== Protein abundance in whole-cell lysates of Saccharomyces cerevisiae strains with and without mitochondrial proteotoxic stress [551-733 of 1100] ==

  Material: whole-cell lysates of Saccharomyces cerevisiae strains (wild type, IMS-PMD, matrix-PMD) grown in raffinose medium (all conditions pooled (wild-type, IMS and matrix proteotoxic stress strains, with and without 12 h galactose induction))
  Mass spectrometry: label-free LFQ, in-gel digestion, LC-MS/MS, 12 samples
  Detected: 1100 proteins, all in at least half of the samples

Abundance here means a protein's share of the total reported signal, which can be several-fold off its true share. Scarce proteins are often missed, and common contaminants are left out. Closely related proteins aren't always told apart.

  COP1 — 81 ppm, seen in 10 of 12
  AMS1 — 80 ppm, seen in 11 of 12
  GSH2 — 80 ppm
  TIF11 — 80 ppm
  GND2 — 80 ppm, seen in 11 of 12
  NCL1 — 80 ppm, seen in 10 of 12
  SEC23 — 80 ppm, seen in 10 of 12
  PRE4 — 80 ppm
  MAM33 — 80 ppm
  TRP3 — 79 ppm, seen in 10 of 12
  CAP2 — 79 ppm, seen in 11 of 12
  VMA7 — 77 ppm
  PUB1 — 77 ppm
  YML131W — 76 ppm, seen in 10 of 12
  URE2 — 76 ppm, seen in 9 of 12
  HSP42 — 75 ppm, seen in 10 of 12
  ZUO1 — 75 ppm, seen in 9 of 12
  PRS3 — 75 ppm
  YBR056W — 75 ppm
  CRP1 — 75 ppm, seen in 11 of 12
  ADE4 — 75 ppm
  YOP1 — 75 ppm, seen in 11 of 12
  SOL4 — 74 ppm, seen in 11 of 12
  RPG1 — 74 ppm, seen in 8 of 12
  CCS1 — 73 ppm
  YGR130C — 73 ppm
  COX2 — 72 ppm, seen in 8 of 12
  GAL2 — 72 ppm, seen in 9 of 12
  RIP1 — 72 ppm, seen in 11 of 12
  BNA6 — 72 ppm, seen in 11 of 12
  TIF4631 — 71 ppm
  YML079W — 71 ppm
  TIF3 — 71 ppm
  CDC37 — 70 ppm, seen in 11 of 12
  ZPR1 — 70 ppm
  MDY2 — 70 ppm, seen in 6 of 12
  FES1 — 70 ppm
  CRH1 — 70 ppm
  NIT3 — 68 ppm
  PHO88 — 68 ppm, seen in 9 of 12
  MGE1 — 67 ppm
  HCR1 — 67 ppm, seen in 11 of 12
  NPL3 — 67 ppm, seen in 11 of 12
  HAM1 — 67 ppm, seen in 10 of 12
  NSP1 — 66 ppm, seen in 11 of 12
  BNA1 — 66 ppm
  RPN6 — 66 ppm
  NOP58 — 66 ppm, seen in 8 of 12
  CMD1 — 66 ppm
  RIB3 — 66 ppm
  PHB1 — 66 ppm, seen in 7 of 12
  PAN5 — 65 ppm, seen in 11 of 12
  GCN1 — 65 ppm, seen in 9 of 12
  ACO2 — 65 ppm, seen in 9 of 12
  HEM13 — 65 ppm
  RAS2 — 64 ppm
  TRX3 — 64 ppm, seen in 10 of 12
  CAR1 — 64 ppm
  TUM1 — 64 ppm
  RTT10 — 64 ppm, seen in 9 of 12
  YMR31 — 63 ppm, seen in 11 of 12
  CAJ1 — 63 ppm
  ARC19 — 63 ppm, seen in 8 of 12
  GCD11 — 63 ppm, seen in 9 of 12
  YER134C — 63 ppm, seen in 11 of 12
  RPN12 — 62 ppm
  RDI1 — 62 ppm, seen in 11 of 12
  IDP2 — 62 ppm, seen in 8 of 12
  GNA1 — 61 ppm
  QCR8 — 61 ppm, seen in 7 of 12
  RPN11 — 61 ppm, seen in 10 of 12
  SDH4 — 60 ppm, seen in 6 of 12
  LYS1 — 59 ppm
  ISD11 — 59 ppm, seen in 7 of 12
  SUI2 — 59 ppm, seen in 8 of 12
  RPA190 — 59 ppm, seen in 10 of 12
  KES1 — 59 ppm, seen in 11 of 12
  AYR1 — 58 ppm, seen in 10 of 12
  LYS4 — 58 ppm
  GPP2 — 58 ppm, seen in 11 of 12
  LSM2 — 58 ppm, seen in 10 of 12
  PEX19 — 57 ppm
  HBT1 — 57 ppm, seen in 11 of 12
  YLR257W — 56 ppm, seen in 11 of 12
  TRP2 — 56 ppm
  CPS1 — 56 ppm, seen in 10 of 12
  RPN2 — 56 ppm
  TIF35 — 55 ppm, seen in 11 of 12
  SEC17 — 55 ppm, seen in 10 of 12
  TDA10 — 55 ppm, seen in 11 of 12
  THO1 — 54 ppm
  URA4 — 54 ppm, seen in 10 of 12
  SHB17 — 54 ppm, seen in 9 of 12
  MIA40 — 53 ppm, seen in 11 of 12
  UGA2 — 52 ppm, seen in 9 of 12
  APD1 — 52 ppm
  FSH1 — 52 ppm
  SEC31 — 52 ppm, seen in 11 of 12
  YNL247W — 51 ppm, seen in 9 of 12
  MDJ1 — 51 ppm, seen in 6 of 12
  ATP16 — 50 ppm, seen in 11 of 12
  NIF3 — 50 ppm, seen in 11 of 12
  ARP3 — 50 ppm, seen in 10 of 12
  SSP120 — 50 ppm, seen in 9 of 12
  RPT6 — 50 ppm
  RPL4B — 50 ppm, seen in 10 of 12
  MRH1 — 50 ppm, seen in 11 of 12
  RPL26B — 50 ppm, seen in 9 of 12
  NAS6 — 50 ppm, seen in 11 of 12
  SEC21 — 49 ppm, seen in 9 of 12
  VPS21 — 49 ppm
  VMA6 — 49 ppm, seen in 9 of 12
  ESS1 — 48 ppm
  GRX5 — 48 ppm, seen in 9 of 12
  ADH2 — 48 ppm, seen in 11 of 12
  RVS161 — 48 ppm, seen in 7 of 12
  GLY1 — 48 ppm, seen in 8 of 12
  RPN10 — 47 ppm
  CIR1 — 47 ppm
  RPT3 — 47 ppm, seen in 11 of 12
  YHR138C — 47 ppm
  YJR096W — 46 ppm
  AHA1 — 46 ppm, seen in 8 of 12
  NOP1 — 46 ppm, seen in 7 of 12
  SDS22 — 46 ppm
  DUT1 — 46 ppm
  SDH3 — 46 ppm, seen in 9 of 12
  MES1 — 45 ppm, seen in 8 of 12
  HEK2 — 45 ppm, seen in 8 of 12
  PET10 — 45 ppm, seen in 8 of 12
  MEF1 — 45 ppm, seen in 10 of 12
  PHO13 — 44 ppm, seen in 11 of 12
  ECM4 — 44 ppm, seen in 9 of 12
  CUE5 — 43 ppm, seen in 11 of 12
  VPH1 — 43 ppm
  RCN2 — 43 ppm, seen in 11 of 12
  CBF1 — 43 ppm, seen in 11 of 12
  ARP2 — 43 ppm, seen in 9 of 12
  UIP4 — 42 ppm, seen in 7 of 12
  HRP1 — 42 ppm, seen in 10 of 12
  SUP45 — 42 ppm, seen in 6 of 12
  DPH5 — 42 ppm, seen in 10 of 12
  LHP1 — 42 ppm, seen in 11 of 12
  RPE1 — 42 ppm
  RPN5 — 42 ppm
  YBR085C-A — 41 ppm, seen in 9 of 12
  BNA5 — 41 ppm, seen in 10 of 12
  GFA1 — 41 ppm, seen in 11 of 12
  HXT7 — 40 ppm, seen in 7 of 12
  NUM1 — 40 ppm, seen in 7 of 12
  ZTA1 — 40 ppm, seen in 11 of 12
  COX9 — 40 ppm, seen in 6 of 12
  HUB1 — 40 ppm, seen in 8 of 12
  SFM1 — 40 ppm, seen in 7 of 12
  PNP1 — 39 ppm, seen in 10 of 12
  TOM40 — 39 ppm, seen in 7 of 12
  PYK2 — 39 ppm, seen in 9 of 12
  GLO2 — 39 ppm
  GIM5 — 39 ppm, seen in 10 of 12
  YKT6 — 39 ppm, seen in 9 of 12
  FKS1 — 39 ppm, seen in 10 of 12
  RPC10 — 38 ppm, seen in 10 of 12
  QRI1 — 38 ppm, seen in 9 of 12
  TAF14 — 38 ppm, seen in 9 of 12
  RIB5 — 38 ppm
  ELP2 — 38 ppm, seen in 9 of 12
  SFA1 — 38 ppm
  FAA1 — 38 ppm, seen in 8 of 12
  AIM45 — 37 ppm, seen in 10 of 12
  RFA1 — 37 ppm, seen in 11 of 12
  DLD2 — 37 ppm, seen in 9 of 12
  SOL2 — 37 ppm, seen in 11 of 12
  CWH41 — 37 ppm, seen in 9 of 12
  DBP3 — 37 ppm, seen in 6 of 12
  GRE2 — 36 ppm, seen in 11 of 12
  LYS2 — 36 ppm, seen in 9 of 12
  UBC4 — 36 ppm, seen in 6 of 12
  HCH1 — 36 ppm, seen in 11 of 12
  PDX1 — 36 ppm
  NNR1 — 36 ppm, seen in 10 of 12
  NFU1 — 35 ppm
  EMP24 — 35 ppm, seen in 8 of 12
  FUN12 — 35 ppm, seen in 10 of 12